**Bacteroides thetaiotaomicron BT_1799 Putative vitamin B12 receptor [Q8A6S7]**

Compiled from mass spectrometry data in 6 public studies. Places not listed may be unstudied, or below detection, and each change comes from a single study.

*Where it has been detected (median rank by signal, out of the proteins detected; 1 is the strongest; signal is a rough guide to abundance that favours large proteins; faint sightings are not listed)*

• cultured cells	no. 730 of 1900 (4 studies, 420 to 1100)
• cultured cells (Bacteroides thetaiotaomicron with Agathobacter rectalis)	no. 1200 of 2000 (1 study)

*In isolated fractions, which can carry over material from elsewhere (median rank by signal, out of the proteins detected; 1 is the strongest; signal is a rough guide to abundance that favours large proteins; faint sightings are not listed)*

• cultured cells, membranes	no. 110 of 3200 (1 study)
• cultured cells, outer membrane vesicles	no. 79 of 760 (1 study)

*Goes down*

• BT1221 (G6PDH) deletion vs wild type — whole cells of Bacteroides thetaiotaomicron VPI-5482 — 3.9× (n=6)
• rokA (glucokinase) deletion vs wild type — whole cells of Bacteroides thetaiotaomicron VPI-5482 — 1.7× (n=5)